## Mus musculus Qsox2, Sulfhydryl oxidase 2

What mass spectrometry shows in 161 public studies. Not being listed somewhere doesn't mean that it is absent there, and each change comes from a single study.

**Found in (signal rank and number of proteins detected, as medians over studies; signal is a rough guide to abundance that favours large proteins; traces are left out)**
- NSC-34 cells — no. 440 of 6300 (1 study)
- pancreas — no. 1000 of 7000 (3 studies, 980 to 1200)
- N9 microglia — no. 1200 of 6300 (1 study)
- sperm — no. 1100 of 4200 (1 study)
- cortical astrocytes — no. 1500 of 6500 (1 study)
- blood plasma — no. 820 of 1900 (2 studies, 810 to 830)
- pancreatic islets — no. 1700 of 7200 (4 studies, 1400 to 2800)
- spinal cord neural stem cells — no. 1500 of 5400 (1 study)
- cortical neurons — no. 1900 of 7000 (2 studies, 870 to 3000)
- Neuro-2a cells — no. 2000 of 7200 (2 studies, 1700 to 2400)
- cerebrospinal fluid — no. 1100 of 2100 (2 studies, 990 to 1300)
- MH22a cells — no. 2100 of 6300 (1 study)
- fibroblasts — no. 2400 of 7900 (1 study)
- visceral adipose tissue — no. 2500 of 8700 (1 study)
- spermatocytes — no. 2200 of 7000 (1 study)
- colon epithelium (Mus musculus with Citrobacter rodentium) — no. 2200 of 6300 (1 study)
- subcutaneous adipose tissue — no. 2700 of 8700 (1 study)
- GT1-7 cells — no. 1800 of 3700 (1 study)
- MIN6 cells — no. 2800 of 8300 (1 study)
- sublingual gland — no. 1900 of 3900 (1 study)
- calvarial osteoblasts — no. 2200 of 4800 (1 study)
- nucleus pulposus — no. 2100 of 4300 (1 study)
- submandibular gland — no. 2000 of 3900 (1 study)
- NIH-3T3 cells — no. 2700 of 6800 (3 studies, 2500 to 4200)
- spinal cord stem cell cultures — no. 3000 of 7700 (1 study)
- epididymal white adipose tissue — no. 2500 of 5300 (2 studies, 1700 to 3200)
- granulosa cells — no. 1900 of 3200 (1 study)
- round spermatids — no. 2900 of 7000 (1 study)
- colon epithelial cells — no. 2900 of 6800 (3 studies, 2100 to 3900)
- testis — no. 3000 of 7200 (5 studies, 2500 to 4900)
- podocytes — no. 3100 of 7400 (1 study)
- gastric epithelial cells — no. 2500 of 4400 (1 study)
- bone marrow-derived macrophages — no. 3200 of 7100 (4 studies, 2400 to 5300)
- heart left ventricle — no. 2800 of 5000 (1 study)
- lung fibroblasts — no. 3300 of 7100 (1 study)
- kidney glomerulus — no. 3700 of 8800 (1 study)
- primary neurons — no. 3700 of 9200 (1 study)
- jejunum — no. 3500 of 7600 (2 studies, 3300 to 3700)
- muscle stem cells — no. 3100 of 5900 (2 studies, 1600 to 4600)
- retina — no. 3500 of 7300 (1 study)
- B16 cells — no. 3100 of 5600 (1 study)
- colon — no. 3900 of 8800 (3 studies, 3600 to 5100)
- brain endothelial cells — no. 3500 of 7200 (1 study)
- Th17 cells — no. 3200 of 6000 (1 study)
- immortalized bone marrow-derived macrophages — no. 3000 of 5100 (1 study)
- Th2 cells — no. 3500 of 7200 (2 studies, 2800 to 4300)
- CD8+ T cells — no. 3600 of 7200 (2 studies, 2700 to 4500)
- hepatocytes — no. 3600 of 7100 (2 studies, 3400 to 3700)
- neural progenitor cells — no. 3400 of 6300 (1 study)
- E0771 cells — no. 3300 of 6000 (1 study)
- ovary — no. 3600 of 6900 (2 studies, 2900 to 4200)
- intestinal epithelial cells — no. 3700 of 7300 (1 study)
- lung tumor — no. 3200 of 5500 (1 study)
- embryonic stem cells — no. 3800 of 7200 (3 studies, 3500 to 4400)
- B16-F10 cells — no. 3900 of 7400 (1 study)
- J774A.1 cells — no. 3500 of 5900 (1 study)
- activated splenocytes — no. 3200 of 5000 (1 study)
- skin fibroblasts — no. 3300 of 5400 (1 study)
- cardiomyocytes — no. 3500 of 5800 (2 studies, 3100 to 3900)
- RAW264.7 cells — no. 3600 of 6200 (1 study)
- hepatoma cells — no. 4300 of 8600 (1 study)
- lymph node T cells — no. 3900 of 7000 (1 study)
- forebrain excitatory neurons — no. 3200 of 4700 (1 study)
- pancreatic epithelial cells — no. 3500 of 5400 (1 study)
- spermatogonia — no. 4000 of 7300 (1 study)
- thoracic aorta — no. 4200 of 7900 (1 study)
- embryonic fibroblasts — no. 4000 of 6800 (11 studies, middle half 3500 to 4200)
- pericytes — no. 3400 of 5000 (1 study)
- small intestine — no. 4000 of 6900 (1 study)
- IMG microglial cells — no. 4200 of 7700 (2 studies, 3500 to 5000)
- brain — no. 4400 of 8300 (3 studies, 3600 to 6400)
- spinal cord macrophages — no. 4500 of 8400 (1 study)
- dorsal root ganglion — no. 4400 of 7900 (3 studies, 3700 to 5500)
- kidney — no. 4100 of 6800 (3 studies, 3100 to 6300)
- hippocampal neurons — no. 4500 of 8000 (1 study)
- pancreatic cancer cells — no. 4300 of 7100 (1 study)
- Ba/F3 cells — no. 3900 of 5700 (1 study)
- cytotoxic T cells — no. 4200 of 6800 (2 studies, 4000 to 4400)
- tenocytes — no. 4100 of 6200 (1 study)
- microglia — no. 4500 of 7400 (3 studies, 3500 to 5700)
- glomeruli — no. 5200 of 9700 (1 study)
- C2C12 cells — no. 4500 of 7200 (1 study)
- liver — no. 4500 of 7200 (8 studies, middle half 4100 to 4800)
- ML-1 cells — no. 4500 of 7000 (1 study)
- lung — no. 4900 of 8200 (6 studies, 4200 to 6300)
- stomach — no. 4700 of 7700 (3 studies, 3900 to 5400)
- glomerulus — no. 4800 of 7400 (2 studies, 4400 to 5100)
- B cells — no. 4800 of 7500 (1 study)
- BV-2 cells — no. 5000 of 8100 (1 study)
- gonadal white adipocytes — no. 4900 of 7600 (1 study)
- cortex — no. 4600 of 6700 (1 study)
- T cells — no. 4900 of 7400 (1 study)
- posterior presomitic mesoderm — no. 5000 of 7400 (1 study)
- anterior presomitic mesoderm — no. 5000 of 7500 (1 study)
- forebrain — no. 5000 of 7600 (1 study)
- hippocampus — no. 5300 of 8400 (1 study)
- intestine — no. 5200 of 8000 (1 study)
- somites — no. 5100 of 7500 (1 study)
- striatum — no. 5900 of 8800 (1 study)

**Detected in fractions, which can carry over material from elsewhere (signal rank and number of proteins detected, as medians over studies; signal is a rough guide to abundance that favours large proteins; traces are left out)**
- COPI vesicles — no. 63 of 560 (1 study)
- embryonic stem cells, cell surface — no. 230 of 1000 (1 study)
- M1 myeloid leukemia cells, cell surface — no. 240 of 800 (1 study)
- GT1-7 cells, mitochondria — no. 570 of 3400 (1 study)
- bone marrow, membranes — no. 2000 of 8900 (1 study)

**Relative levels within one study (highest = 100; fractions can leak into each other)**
- fractions of 4T1 cells: motile vesicles 100, 2800 g pellet 32, blebbisomes 12, large extracellular vesicles 10, down to small extracellular vesicles 8

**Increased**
- activated vs naive — primary B cells from mouse lymph nodes — quantified only in Activated control (n=3)
- LPS and IL-4 (24 h) vs naive — CD19+ B cells sorted from lymph nodes of adult C57BL/6 mice — 6.7× (n=3)
- anti-CD40 (40 h) vs naive — B cells purified from lymph nodes of adult C57BL/6 mice — quantified only in CD40 (n=3)
- anti-CD40 + IL-4 (40 h) vs naive — B cells purified from lymph nodes of adult C57BL/6 mice — quantified only in CD40 + IL-4 (n=3)
- anti-IgM + anti-CD40 (40 h) vs naive — B cells purified from lymph nodes of adult C57BL/6 mice — quantified only in IgM + CD40 (n=3)
- anti-IgM + anti-CD40 + IL-4 (40 h) vs naive — B cells purified from lymph nodes of adult C57BL/6 mice — quantified only in IgM + CD40 + IL-4 (n=3)
- anti-IgM + IL-4 (40 h) vs naive — B cells purified from lymph nodes of adult C57BL/6 mice — quantified only in IgM + IL-4 (n=3)
- Compound 27 Elovl1 inhibitor (5 days) vs vehicle — cytoplasmic fraction of bone marrow cells from INR leukemic mice co-cultured with bone marrow endothelial cells — 1.6× (n=3)
- CD3/CD28 activation for 24 h vs non-stimulated, empty vector — primary CD4+ T cells from mice transduced with an empty vector — 1.7× (n=4)
- CD3/CD28 activation for 48 h vs non-stimulated, empty vector — primary CD4+ T cells from mice transduced with an empty vector — 2.2× (n=4)
- CD3/CD28 stimulation for 48 h vs not stimulated, Foxk1 knockout — CD8+ T cells from wild-type mice — 2.8× (n=4)
- CRM12 C. rodentium-attached cells (6 dpi) vs uninfected — EpCAM+ colonic epithelial cells sorted from distal colon of C57BL/6 mice — 1.5× (n=3)
- CYLD-deficient vs wild-type, day 4 of reprogramming — mouse embryonic fibroblasts and early iPSC colonies during reprogramming with Yamanaka factors — 1.9× (n=3)
- Dmxl1 and Dmxl2 double knockout vs control sgRNA — conditioned Opti-MEM medium (secretome) of doxycycline-induced Cas9 mouse embryonic fibroblasts — 7.2× (n=5)
- wild-type Citrobacter rodentium infection vs uninfected — intestinal epithelial cells isolated from the colon of mice — 1.4× (n=2)
- ischemia-reperfusion injury vs sham, both on control diet — kidney of male mice — 1.8× (n=3)
- hepatocyte-specific HyD-LIR-Venus expression (Alb-Cre) vs HyD-LIR flox/flox control without Cre — livers of 5-week-old HyD-LIR flox/flox mice — 3.2×
- hepatocyte-specific Atg7 knockout vs control — cytoplasmic fraction of livers from 3-month-old C57BL/6 mice — 5×
- hepatocyte Atg7 knockout with p62 S351A vs control — cytoplasmic fraction of livers from 3-month-old C57BL/6 mice — 3.2×
- beta-cell Vps41 knockout vs floxed control — pancreatic islets of female mice — 1.6× (n=3)
- beta-cell Atg7 knockout vs littermate control — islets of Langerhans from young adult mice — 1.4× (n=3)
- DMXAA (4 h) vs DMSO — serum-free conditioned medium of mouse RAW264.7 macrophage cells — 3.6× (n=3)
- zygotene vs leptotene spermatocytes — sorted male germ cells from mouse testis — 2.2× (n=3)

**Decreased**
- trametinib plus nintedanib (3 days) vs untreated — secreted proteins in concentrated culture supernatant of mouse 9091 pancreatic cancer cells — 7× (n=3)
- trametinib plus nintedanib (7 days) vs untreated — secreted proteins in concentrated culture supernatant of mouse 9091 pancreatic cancer cells — 4.9× (n=3)
- Myc knockout vs control — splenic follicular B cells from mice, sorted and activated in culture with anti-IgM and IL-4 for 24 h — 1.9× (n=3)
- rapamycin vs no rapamycin, both with anti-IgM + anti-CD40 + IL-4 — primary B cells from mouse lymph nodes, activated in culture — 2.3× (n=3)
- 4 weeks vs 1 week of age — brain of C57BL/6J mice — 1.8× (n=9)
- 72 h of epiblast-like cell induction vs untreated — mouse embryonic stem cells (E14TG2a) differentiated towards epiblast-like cells — 1.5× (n=4)
- medium from Atg7 knockout adipocytes vs medium from wild type adipocytes, both on high-fat diet — medium conditioned for 24 h by gonadal white adipose tissue adipocytes from high-fat-diet-fed mice — 1.6× (n=4)
- differentiated enterocyte-like state (Wnt inhibition with IWP-2) vs crypt-like state (Wnt stimulation with CHIR99021) — mini-gut organoids grown from mouse Lgr5+ intestinal stem cells in Matrigel — 1.8× (n=3)
- differentiated (Wnt inhibition, IWP-2) vs crypt-like (Wnt stimulation, CHIR99021) — mini-gut organoids grown in Matrigel from mouse Lgr5+ intestinal stem cells — 1.8× (n=3)
- 4 weeks vs 1 week of age — kidney of C57BL/6J mice — 1.6× (n=10)
- methionine-deprived diet vs control diet, both after ischemia-reperfusion injury — kidney of male mice — 1.7× (n=3)
- p62 T352A knock-in vs p62 wild type, both with hepatocyte Atg7 knockout — cytoplasmic fraction of livers from 3-month-old C57BL/6 mice — 3.4×
- Ndufs4 knockout vs non-targeting control — allograft tumors of mouse melanoma cells grown in C57BL/6 mice — 1.4× (n=4)
- fluvastatin pre-treatment vs none, both LPS + IL-4 in cholesterol-free medium — splenic B cells from adult C57BL/6J mice — 3.9× (n=4)

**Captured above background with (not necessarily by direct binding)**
- TUBA4A pull-down vs GFP alone — affinity pull-downs from cultured mouse cells — quantified only in TUBA4A bait (n=8)
- LysoTag (L+) lysosome IP vs control (L-) IP — lysosome immunoprecipitates from liver of adult mice — 41× (n=3)

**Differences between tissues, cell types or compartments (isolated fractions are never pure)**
- MoVes vs small EVs — extracellular vesicles from mouse 4T1 breast cancer cells — 14× higher (n=3)
- MoVes vs large EVs — extracellular vesicles from mouse 4T1 breast cancer cells — 8.9× higher (n=3)